== Oprpn (Opiorphin prepropeptide) in Rattus norvegicus ==

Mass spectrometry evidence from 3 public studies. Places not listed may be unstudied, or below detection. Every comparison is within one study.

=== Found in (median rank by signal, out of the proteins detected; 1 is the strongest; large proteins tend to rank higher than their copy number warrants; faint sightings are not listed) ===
- submandibular gland | no. 9 of 4700 (1 study)
- urine | no. 32 of 1900 (1 study)
- saliva | no. 120 of 360 (1 study)